**ACINUS-TurboID proximity labeling versus nuclear TurboID-YFP in Arabidopsis thaliana seedlings**

ACINUS is a conserved splicing factor that forms a complex with SAP18 and the SR-like protein SR45 and helps regulate alternative splicing. Here ACINUS was fused to the biotin ligase TurboID and expressed from its own promoter in an acinus pinin double mutant. Ten-day-old seedlings were given biotin for one hour, and biotinylated proteins were captured on streptavidin beads. Comparing with a nuclear-localized TurboID-YFP control picks out proteins labeled specifically near ACINUS rather than anywhere in the nucleus.

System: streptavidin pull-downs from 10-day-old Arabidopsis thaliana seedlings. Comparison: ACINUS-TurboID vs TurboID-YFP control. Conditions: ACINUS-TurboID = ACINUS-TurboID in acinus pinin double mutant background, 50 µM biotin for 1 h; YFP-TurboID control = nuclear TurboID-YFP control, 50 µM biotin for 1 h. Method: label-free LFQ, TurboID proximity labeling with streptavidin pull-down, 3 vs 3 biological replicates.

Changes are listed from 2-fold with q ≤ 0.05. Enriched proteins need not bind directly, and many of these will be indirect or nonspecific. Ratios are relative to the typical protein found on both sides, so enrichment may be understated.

Of 2167 proteins tested, 349 were enriched.

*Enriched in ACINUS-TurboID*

| Id | Protein | Factor |
| --- | --- | --- |
| RH35 | DEAD-box ATP-dependent RNA helicase 35 | 610× |
| At5g53930 | unknown protein | 530× |
| AT4G02720.1 | unknown protein | 230× |
| AT3G25840 | Protein kinase superfamily protein | 180× |
| FDM4 | Factor of DNA methylation 4 | 160× |
| At5g53800 | unknown protein | 150× |
| At2g02160 | Zinc finger CCCH domain-containing protein 17 | 140× |
| At3g49601 | FUNCTIONS IN: molecular_function unknown | 130× |
| At2g29210 | splicing factor PWI domain-containing protein | 120× |
| At3g12640 | RNA binding (RRM/RBD/RNP motifs) family protein | 120× |
| At2g44200 | CBF1-interacting co-repressor CIR, N-terminal | 99× |
| At2g33435 | RNA-binding (RRM/RBD/RNP motifs) family protein | 80× |
| SR45 | Serine/arginine-rich splicing factor SR45 | 62× |
| CYP63 | Peptidyl-prolyl cis-trans isomerase CYP63 | 62× |
| CYP18-2 | Peptidyl-prolyl cis-trans isomerase CYP18-2 | 57× |
| At1g80930 | MIF4G domain-containing protein / MA3 domain-containing protein | 53× |
| RH42 | DEAD-box ATP-dependent RNA helicase 42 | 49× |
| AT1G70180 | Sterile alpha motif (SAM) domain-containing protein | 47× |
| CUV | Pre-mRNA-splicing factor ATP-dependent RNA helicase DEAH7 | 46× |
| SUA | SUPPRESSOR OF ABI3-5 | 46× |
| CYCL1-1 | Cyclin-L1-1 | 45× |
| RH46 | DEAD-box ATP-dependent RNA helicase 46 | 44× |
| THO2 | THO complex subunit 2 | 43× |
| CYP59 | Peptidyl-prolyl cis-trans isomerase CYP59 | 42× |
| CYP18-1 | Peptidyl-prolyl cis-trans isomerase CYP18-1 | 39× |
| At2g44710 | RNA-binding (RRM/RBD/RNP motifs) family protein | 38× |
| AT1G67580.2 | Protein kinase superfamily protein | 38× |
| CYP95 | Peptidyl-prolyl cis-trans isomerase CYP95 | 34× |
| At2g27285 | Coiled-coil domain-containing protein 55 (DUF2040) | 33× |
| MOS2 | Protein MOS2 | 33× |
| At5g13590 | unknown protein | 32× |
| At1g65280 | DNAJ heat shock N-terminal domain-containing protein | 32× |
| SKIP | SNW/SKI-interacting protein | 29× |
| AT3G23900 | RNA recognition motif (RRM)-containing protein | 29× |
| At3g18640 | Zinc finger CCCH domain-containing protein 38 | 28× |
| At5g19920 | Transducin/WD40 repeat-like superfamily protein | 26× |
| RSA1 | Protein SHORT ROOT IN SALT MEDIUM 1 | 26× |
| SMP1 | Pre-mRNA-splicing factor SLU7-A | 24× |
| ESP3 | Pre-mRNA-splicing factor ATP-dependent RNA helicase DEAH1 | 24× |
| AT5G51410.3 | LUC7 N_terminus domain-containing protein | 22× |
| AT5G17900.1 | microfibrillar-associated protein-related | 22× |
| AT4G39680 | SAP domain-containing protein | 21× |
| RBM25 | RNA-binding motif protein 25 | 21× |
| At2g45640 | Histone deacetylase complex subunit SAP18 | 20× |
| DDL | FHA domain-containing protein DDL | 20× |
| At1g21580 | Uncharacterized protein At1g21580 | 20× |
| AT2G16940 | Splicing factor, CC1-like | 20× |
| At3g03340 | LUC7 related protein | 19× |
| TGH | G patch domain-containing protein TGH | 19× |
| At3g03920 | Putative H/ACA ribonucleoprotein complex subunit 1-like protein 1 | 19× |
| At2g20490 | H/ACA ribonucleoprotein complex subunit 3-like protein | 19× |
| At1g07360 | Zinc finger CCCH domain-containing protein 4 | 18× |
| CTN | Splicing factor Cactin | 17× |
| SMP2 | Pre-mRNA-splicing factor SLU7-B | 17× |
| At3g26560 | Probable pre-mRNA-splicing factor ATP-dependent RNA helicase DEAH5 | 16× |
| PRP38 | Pre-mRNA-splicing factor 38 | 16× |
| AT4G35785 | RNA-binding (RRM/RBD/RNP motifs) family protein | 15× |
| PRP19A | Pre-mRNA-processing factor 19 homolog 1 | 15× |
| RH40 | DEAD-box ATP-dependent RNA helicase 40 | 15× |
| At1g03140 | splicing factor Prp18 family protein | 15× |
| U2AF65B | Splicing factor U2af large subunit B | 15× |
| CBF5 | H/ACA ribonucleoprotein complex subunit 4 | 14× |
| At3g07790 | DGCR14-related | 14× |
| CLO | 110 kDa U5 small nuclear ribonucleoprotein component CLO | 14× |
| SAC3A | SAC3 family protein A | 13× |
| ABH1 | Nuclear cap-binding protein subunit 1 | 13× |
| At5g64270 | splicing factor, putative | 13× |
| At1g10580 | Transducin/WD40 repeat-like superfamily protein | 13× |
| CYP57 | Peptidyl-prolyl cis-trans isomerase CYP57 | 13× |
| AT1G29250.1 | Alba DNA/RNA-binding protein | 13× |
| PRP40A | Pre-mRNA-processing protein 40A | 13× |
| CSU1 | E3 ubiquitin-protein ligase CSU1 | 12× |
| SC35 | Serine/arginine-rich splicing factor SC35 | 12× |
| SCL33 | Serine/arginine-rich SC35-like splicing factor SCL33 | 12× |
| PRP8A | Pre-mRNA-processing-splicing factor 8A | 12× |
| SPT16 | FACT complex subunit SPT16 | 12× |
| MOS11 | Protein MODIFIER OF SNC1 11 | 12× |
| RZ1C | Glycine-rich RNA-binding protein RZ1C | 12× |
| CSU2 | Protein COP1 SUPPRESSOR 2 | 12× |
| At1g13190 | RNA-binding (RRM/RBD/RNP motifs) family protein | 11× |
| AT5G40490.1 | RNA-binding (RRM/RBD/RNP motifs) family protein | 11× |
| SR34 | Serine/arginine-rich-splicing factor SR34 | 11× |
| At5g41770 | crooked neck protein, putative / cell cycle protein, putative | 11× |
| RDM16 | Protein RDM16 | 11× |
| At2g39580 | Zinc finger C3H1 domain protein | 11× |
| At3g52120 | SURP and G-patch domain-containing protein 1-like protein | 11× |
| SE | Serrate RNA effector molecule | 10× |
| RH14 | DEAD-box ATP-dependent RNA helicase 14 | 10× |
| At3g27700 | Zinc finger CCCH domain-containing protein 41 | 10× |
| SMD3A | Small nuclear ribonucleoprotein SmD3a | 10× |
| CYP65 | Peptidyl-prolyl cis-trans isomerase CYP65 | 9.9× |
| SMU2 | Suppressor of mec-8 and unc-52 protein homolog 2 | 9.6× |
| RSZ22A | Serine/arginine-rich splicing factor RSZ22A | 9.5× |
| At3g07030 | Alba DNA/RNA-binding protein | 9.5× |
| At3g59800 | unknown protein | 9.5× |
| RH21 | DEAD-box ATP-dependent RNA helicase 21 | 9.4× |
| U2AF65A | Splicing factor U2af large subunit A | 9.4× |
| DOT2 | SART-1 family protein DOT2 | 9.4× |
| MOS1 | Protein MODIFIER OF SNC1 1 | 9.3× |
| FIB2 | rRNA 2'-O-methyltransferase fibrillarin 2 | 9.1× |
| At2g16860 | GCIP-interacting family protein | 9.1× |
| At5g08180 | H/ACA ribonucleoprotein complex subunit 2-like protein | 8.7× |
| At5g47430 | E3 ubiquitin ligase PQT3-like | 8.7× |
| CDC5 | Cell division cycle 5-like protein | 8.7× |
| At4g08580 | microfibrillar-associated protein-related | 8.6× |
| PRL1 | Protein pleiotropic regulatory locus 1 | 8.6× |
| RNU1 | U1 small nuclear ribonucleoprotein 70 kDa | 8.6× |
| SWAP1 | SUPPRESSOR-OF-WHITE-APRICOT/SURP RNA-binding domain containing protein 1 | 8.1× |
| NUCL1 | Nucleolin 1 | 7.9× |
| PRP19B | Pre-mRNA-processing factor 19 homolog 2 | 7.8× |
| CFIS2 | Pre-mRNA cleavage factor Im 25 kDa subunit 2 | 7.6× |
| AT5G44500 | Small nuclear ribonucleoprotein family protein | 7.5× |
| MOS4 | Pre-mRNA-splicing factor SPF27 homolog | 7.4× |
| RH7 | DEAD-box ATP-dependent RNA helicase 7 | 7.3× |
| RRC1 | Protein RRC1 | 7.3× |
| At5g47790 | Protein phosphatase 1 regulatory inhibitor subunit PPP1R8 homolog | 7.2× |
| AT5G53440.1 | unknown protein | 7.2× |
| MTA | N(6)-adenosine-methyltransferase MT-A70-like | 7.1× |
| BHLH128 | Transcription factor bHLH128 | 7.1× |
| SMD1B | Small nuclear ribonucleoprotein SmD1b | 7× |
| SR34A | Serine/arginine-rich splicing factor SR34A | 7× |
| ALY4 | THO complex subunit 4D | 7× |
| RZ1A | Glycine-rich RNA-binding protein RZ1A | 6.9× |
| AT5G38600.1 | Proline-rich spliceosome-associated (PSP) family protein / zinc knuckle (CCHC-type) family protein | 6.8× |
| At4g20330 | Transcription initiation factor TFIIE, beta subunit | 6.8× |
| XRN3 | 5'-3' exoribonuclease 3 | 6.7× |
| RS2Z33 | Serine/arginine-rich splicing factor RS2Z33 | 6.6× |
| DRT111 | DNA-damage-repair/toleration protein 111 | 6.5× |
| ALY3 | THO complex subunit 4C | 6.5× |
| At2g20330 | Transducin/WD40 repeat-like superfamily protein | 6.4× |
| AT3G13200.1 | Cwf15 / Cwc15 cell cycle control family protein | 6.3× |
| FIB1 | rRNA 2'-O-methyltransferase fibrillarin 1 | 6.3× |
| FREE1 | Protein FREE1 | 6.3× |
| FER1 | Ferritin-1, chloroplastic | 6.3× |
| SCL30A | Serine/arginine-rich SC35-like splicing factor SCL30A | 6.1× |
| XCT | Protein XAP5 CIRCADIAN TIMEKEEPER | 6.1× |
| CRY2 | Cryptochrome-2 | 6× |
| AT2G47640 | Small nuclear ribonucleoprotein family protein | 6× |
| RH26 | DEAD-box ATP-dependent RNA helicase 26 | 6× |
| CPL3 | RNA polymerase II C-terminal domain phosphatase-like 3 | 5.9× |
| AT5G11200 | DEAD/DEAH box RNA helicase family protein | 5.9× |
| AT2G34040 | Apoptosis inhibitory protein 5 (API5) | 5.9× |
| At1g76010 | Alba DNA/RNA-binding protein | 5.8× |
| VIP5 | Protein RTF1 homolog | 5.8× |
| RS2Z32 | Serine/arginine-rich splicing factor RS2Z32 | 5.7× |
| RSZ22 | Serine/arginine-rich splicing factor RSZ22 | 5.5× |
| SMD3B | Small nuclear ribonucleoprotein SmD3b | 5.5× |
| CHR5 | Protein CHROMATIN REMODELING 5 | 5.5× |
| SCI1 | Style cell-cycle inhibitor 1 | 5.4× |
| At5g28740 | Tetratricopeptide repeat (TPR)-like superfamily protein | 5.4× |
| SF1 | Splicing factor-like protein 1 | 5.4× |
| AT4G21660 | proline-rich spliceosome-associated (PSP) family protein | 5.4× |
| At2g42560 | late embryogenesis abundant domain-containing protein / LEA domain-containing protein | 5.4× |
| At3g52250 | Duplicated homeodomain-like superfamily protein | 5.3× |
| AT2G02570 | nucleic acid binding | 5.3× |
| MTB | N6-adenosine-methyltransferase non-catalytic subunit MTB | 5.2× |
| At4g08350 | Putative transcription elongation factor SPT5 homolog 1 | 5.2× |
| AT4G30330 | Small nuclear ribonucleoprotein family protein | 5.1× |
| At1g03280 | Transcription factor TFIIE, alpha subunit | 5.1× |
| VIP6 | Protein CTR9 homolog | 5× |
| MTR4 | DExH-box ATP-dependent RNA helicase DExH9 | 4.9× |
| TAF15B | Transcription initiation factor TFIID subunit 15b | 4.8× |
| NOP5-2 | Probable nucleolar protein 5-2 | 4.8× |
| RLM3 | Disease resistance protein RLM3 | 4.8× |
| PER69 | Peroxidase 69 | 4.7× |
| CPL1 | RNA polymerase II C-terminal domain phosphatase-like 1 | 4.7× |
| AT1G20220.1 | Alba DNA/RNA-binding protein | 4.7× |
| At4g26450 | Uncharacterized protein At4g26450 | 4.6× |
| AT5G22040 | unknown protein | 4.5× |
| Y14 | RNA-binding protein Y14 | 4.5× |
| THO5B | THO complex subunit 5B | 4.5× |
| At3g51120 | Zinc finger CCCH domain-containing protein 44 | 4.4× |
| CDC73 | Protein CDC73 homolog | 4.4× |
| NERD | Zinc finger CCCH domain-containing protein 19 | 4.4× |
| RH24 | DEAD-box ATP-dependent RNA helicase 24 | 4.4× |
| IDD5 | Protein indeterminate-domain 5, chloroplastic | 4.4× |
| At1g75510 | Transcription initiation factor IIF, beta subunit | 4.2× |
| RS41 | Serine/arginine-rich splicing factor RS41 | 4.2× |
| AGO1 | Protein argonaute 1 | 4.1× |
| At5g59870 | Probable histone H2A.7 | 4.1× |
| VIP2 | Protein PAF1 homolog | 4.1× |
| AT5G11500 | unknown protein | 4.1× |
| GTE4 | Transcription factor GTE4 | 4.1× |
| At1g19880 | Regulator of chromosome condensation (RCC1) family protein | 4.1× |
| ILP1 | Transcriptional repressor ILP1 | 3.9× |
| AT1G77320.1 | transcription coactivators | 3.9× |
| BRR2A | DExH-box ATP-dependent RNA helicase DExH12 | 3.8× |
| WLIM2B | LIM domain-containing protein WLIM2b | 3.8× |
| OBE4 | Protein OBERON 4 | 3.7× |
| CHR28 | Helicase-like transcription factor CHR28 | 3.6× |
| PCFS4 | Polyadenylation and cleavage factor homolog 4 | 3.5× |
| RS31/RS31A | Serine/arginine-rich splicing factor RS31 | 3.5× |
| CLPS3 | Protein CLP1 homolog | 3.4× |
| SPT6 | Transcription elongation factor SPT6 homolog | 3.4× |
| ERDJ2A | DnaJ protein ERDJ2A | 3.4× |
| ARS1 | Protein ABA AND ROS SENSITIVE 1 | 3.3× |
| NOP5-1 | Probable nucleolar protein 5-1 | 3.3× |
| TFIIS | Transcription elongation factor TFIIS | 3.3× |
| RTNLB2 | Reticulon-like protein B2 | 3.3× |
| RH29 | Putative DEAD-box ATP-dependent RNA helicase 29 | 3.3× |
| At3g62310 | Probable pre-mRNA-splicing factor ATP-dependent RNA helicase DEAH2 | 3.2× |
| CML12 | Calmodulin-like protein 12 | 3.2× |
| RLT1 | Homeobox-DDT domain protein RLT1 | 3.2× |
| At3g49140 | Uncharacterized protein At3g49140 | 3.2× |
| At1g27090 | glycine-rich protein | 3.2× |
| UBP1C | Oligouridylate-binding protein 1C | 3.2× |
| At3g62330 | Zinc knuckle (CCHC-type) family protein | 3.2× |
| RPL15B/RPL15A | Large ribosomal subunit protein eL15y | 3.2× |
| At4g09420 | Disease resistance protein (TIR-NBS class) | 3.2× |
| RCF3 | RNA-binding KH domain-containing protein RCF3 | 3.2× |
| FKBP53 | Peptidyl-prolyl cis-trans isomerase FKBP53 | 3.1× |
| SSRP1 | FACT complex subunit SSRP1 | 3.1× |
| At1g56110 | homolog of nucleolar protein NOP56 | 3.1× |
| AT1G18660 | zinc finger (C3HC4-type RING finger) family protein | 3.1× |
| CWINV1 | Beta-fructofuranosidase, insoluble isoenzyme CWINV1 | 3.1× |
| At5g09880 | Splicing factor, CC1-like | 3× |
| At1g01350/At5g06420 | Zinc finger CCCH domain-containing protein 1 | 3× |
| ALY2 | THO complex subunit 4B | 3× |
| TIC100 | Protein TIC 100 | 3× |
| At2g25970 | KH domain-containing protein | 2.9× |
| At1g07660 | Histone H4 | 2.9× |
| SWC4 | SWR1-complex protein 4 | 2.9× |
| At1g56420 | unknown protein | 2.9× |
| RBR1 | Retinoblastoma-related protein 1 | 2.9× |
| At5g53330 | Ubiquitin-associated/translation elongation factor EF1B protein | 2.9× |
| STIPL1 | Septin and tuftelin-interacting protein 1 homolog 1 | 2.9× |
| HEN2 | DExH-box ATP-dependent RNA helicase DExH10 | 2.9× |
| At4g25730 | FtsJ-like methyltransferase family protein | 2.9× |
| RGGB | RGG repeats nuclear RNA binding protein B | 2.8× |
| CSP3 | Cold shock domain-containing protein 3 | 2.8× |
| At2g19270 | AT2G19270 protein | 2.8× |
| AN | C-terminal binding protein AN | 2.8× |
| TIC | Protein TIME FOR COFFEE | 2.8× |
| NUG2 | Nuclear/nucleolar GTPase 2 | 2.8× |
| GRP3 | Glycine-rich protein 3 | 2.8× |
| DCP5 | Protein decapping 5 | 2.7× |
| CSP1 | Cold shock protein 1 | 2.7× |
| AFPH2 | AFP homolog 2 | 2.6× |
| At5g57370 | unknown protein | 2.6× |
| ARP1 | Large ribosomal subunit protein uL3z | 2.6× |
| CSP2 | Cold shock protein 2 | 2.6× |
| PAPS1 | Nuclear poly(A) polymerase 1 | 2.6× |
| At1g24290 | AAA-type ATPase family protein | 2.5× |
| RPL35 | Large ribosomal subunit protein bL35c | 2.5× |
| AT1G19480 | DNA glycosylase superfamily protein | 2.5× |
| At2g38770 | P-loop containing nucleoside triphosphate hydrolases superfamily protein | 2.5× |
| AT5G30490 | FUNCTIONS IN: molecular_function unknown | 2.5× |
| RLT2 | Homeobox-DDT domain protein RLT2 | 2.5× |
| CDKC-2/CDKC-1 | Cyclin-dependent kinase C-2 | 2.5× |
| RGGC | RGG repeats nuclear RNA binding protein C | 2.5× |
| At5g38840 | SMAD/FHA domain-containing protein | 2.5× |
| HUB2 | E3 ubiquitin-protein ligase BRE1-like 2 | 2.5× |
| RH52 | DEAD-box ATP-dependent RNA helicase 52 | 2.4× |
| At2g19870 | tRNA/rRNA methyltransferase (SpoU) family protein | 2.4× |
| At1g68185 | Ubiquitin-like superfamily protein | 2.4× |
| At4g04614 | unknown protein | 2.4× |
| BIM1 | Transcription factor BIM1 | 2.4× |
| U2AF35B/U2AF35A | Splicing factor U2af small subunit B | 2.4× |
| AT5G08450.3 | FUNCTIONS IN: molecular_function unknown | 2.3× |
| TIC214 | Protein TIC 214 | 2.2× |
| At1g56220 | Dormancy-associated protein homolog 3 | 2.2× |
| At2g43620 | Endochitinase At2g43620 | 2.2× |
| AT4G16330.2 | 2-oxoglutarate (2OG) and Fe(II)-dependent oxygenase superfamily protein | 2.2× |
| At1g32810 | RING/FYVE/PHD zinc finger superfamily protein | 2.2× |
| EAF1B/EAF1A | Chromatin modification-related protein EAF1 B | 2.2× |
| POLA | DNA polymerase alpha catalytic subunit | 2.2× |
| PER71 | Peroxidase 71 | 2.2× |
| NSN1 | Guanine nucleotide-binding protein-like NSN1 | 2.2× |
| HTR4/At1g13370/HTR2 | Histone H3.3 | 2.2× |
| RRP6L2 | Protein RRP6-like 2 | 2.1× |
| RH17 | DEAD-box ATP-dependent RNA helicase 17 | 2.1× |
| UBP1B | Oligouridylate-binding protein 1B | 2.1× |
| AT1G17210.1 | IAP-like protein 1 | 2.1× |
| RPL8A | Large ribosomal subunit protein uL2z | 2.1× |
| At2g43610 | Endochitinase At2g43610 | 2.1× |
| HUB1 | E3 ubiquitin-protein ligase BRE1-like 1 | 2.1× |
| FER3 | Ferritin-3, chloroplastic | 2.1× |
| AT2G36480 | ENTH/VHS family protein | 2.1× |
| At3g03140 | Tudor/PWWP/MBT superfamily protein | 2.1× |
| GASA1 | Gibberellin-regulated protein 1 | 2.1× |
| AT3G48060 | BAH domain | 2× |
| AT4G39160 | Homeodomain-like superfamily protein | 2× |
| WRKY18 | WRKY transcription factor 18 | 2× |
| ARP2 | Large ribosomal subunit protein uL3y | 2× |
| At1g67680 | SRP72 RNA-binding domain | 2× |

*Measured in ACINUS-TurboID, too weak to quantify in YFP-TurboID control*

| Gene or accession | Protein | Replicates detected |
| --- | --- | --- |
| CIP7 | COP1-interacting protein 7 | 3/3 |
| At3g52220 | (thale cress) hypothetical protein | 3/3 |
| GFL | 109 kDa U5 small nuclear ribonucleoprotein component GFL | 3/3 |
| FAD-OXR | Berberine bridge enzyme-like 22 | 3/3 |
| At3g07170 | Sterile alpha motif (SAM) domain-containing protein | 3/3 |
| SCL30 | Serine/arginine-rich SC35-like splicing factor SCL30 | 3/3 |
| CXIP4 | CAX-interacting protein 4 | 3/3 |
| AT2G34560 | P-loop containing nucleoside triphosphate hydrolases superfamily protein | 3/3 |
| At4g36700 | Vicilin-like seed storage protein At4g36700 | 3/3 |
| AT1G29220 | transcriptional regulator family protein | 3/3 |
| At5g48680 | Sterile alpha motif (SAM) domain-containing protein | 3/3 |
| AT2S1 | 2S seed storage protein 1 | 3/3 |
| At3g21810 | Zinc finger CCCH domain-containing protein 40 | 3/3 |
| TCP22 | Transcription factor TCP22 | 3/3 |
| At5g49400 | zinc knuckle (CCHC-type) family protein | 3/3 |
| PRP40C | Pre-mRNA-processing protein 40C | 3/3 |
| ALY1 | THO complex subunit 4A | 3/3 |
| AT5G17440.1 | LUC7 related protein | 3/3 |
| JMJ27 | Lysine-specific demethylase JMJ27 | 3/3 |
| PXG1 | Peroxygenase 1 | 3/3 |
| At3g48120 | unknown protein | 3/3 |
| AT4G36980.2 | FUNCTIONS IN: molecular_function unknown | 3/3 |
| KIN17 | KIN17-like protein | 3/3 |
| At2g33440 | RNA-binding (RRM/RBD/RNP motifs) family protein | 3/3 |
| At5g19960 | RNA-binding (RRM/RBD/RNP motifs) family protein | 3/3 |
| MON1 | Vacuolar fusion protein MON1 homolog | 3/3 |
| ATXR3 | Histone-lysine N-methyltransferase ATXR3 | 3/3 |
| At1g32360 | Zinc finger CCCH domain-containing protein 12 | 3/3 |
| At1g56290 | CwfJ-like family protein | 3/3 |
| At1g27050 | Uncharacterized protein At1g27050 | 3/3 |
| AT4G16530.1 | Family of unknown function (DUF577) | 3/3 |
| At5g16150 | Plastidic glucose transporter 4 | 3/3 |
| AT4G18070 | unknown protein | 3/3 |
| At4g30220 | Probable small nuclear ribonucleoprotein F | 3/3 |
| AT3G56510 | RNA-binding (RRM/RBD/RNP motifs) family protein | 3/3 |
| ATTI7 | Defensin-like protein 192 | 3/3 |
| AT5G52530 | dentin sialophosphoprotein-related | 3/3 |
| SRL1 | Pre-mRNA splicing factor SR-like 1 | 3/3 |
| AT1G70620 | cyclin-related | 3/3 |
| AT4G36090.3 | oxidoreductase, 2OG-Fe(II) oxygenase family protein | 3/3 |
| TCP8 | Transcription factor TCP8 | 3/3 |
| RZ1B | Glycine-rich RNA-binding protein RZ1B | 3/3 |
| AT2G36485.1 | ENTH/VHS family protein | 3/3 |
| RFC1 | Replication factor C subunit 1 | 3/3 |
| TCP14 | Transcription factor TCP14 | 3/3 |
| CPSF30 | 30-kDa cleavage and polyadenylation specificity factor 30 | 3/3 |
| RBP47B | Polyadenylate-binding protein RBP47B | 3/3 |
| RTNLB3 | Reticulon-like protein B3 | 3/3 |
| At4g18260 | Cytochrome b561 domain-containing protein At4g18260 | 3/3 |
| AFP2 | Ninja-family protein AFP2 | 3/3 |
| PRP40B | Pre-mRNA-processing protein 40B | 3/3 |
| DWF5 | 7-dehydrocholesterol reductase | 3/3 |
| AFC1 | Serine/threonine-protein kinase AFC1 | 3/3 |
| AT3G53030.1 | ser/arg-rich protein kinase 4 | 3/3 |
| AT1G06460.1 | alpha-crystallin domain 32.1 | 3/3 |
| IWS1 | Protein IWS1 homolog 1 | 3/3 |
| At5g10060 | ENTH/VHS family protein | 3/3 |
| AT1G61100 | disease resistance protein (TIR class), putative | 3/3 |
| At5g64730 | Transducin/WD40 repeat-like superfamily protein | 3/3 |
| AT5G22080 | Chaperone DnaJ-domain superfamily protein | 3/3 |
| AT1G27540.1 | Protein of unknown function (DUF295) | 3/3 |
| HSP70-4 | Heat shock 70 kDa protein 4 | 3/3 |
| AT1G17130 | Family of unknown function (DUF572) | 3/3 |
| UBA1A | UBP1-associated proteins 1A | 3/3 |

Among the strongly enriched proteins are RNA-processing factors: DEAD-box helicases (RH35, RH42, RH46, RH14), several cyclophilins (CYP63, CYP59, CYP18-1, CYP18-2), the splicing factors SUA and CUV, and the THO complex subunit THO2. The known partner SR45 is enriched about 62-fold. Proteins also labeled by the free nuclear control are not expected to stand out.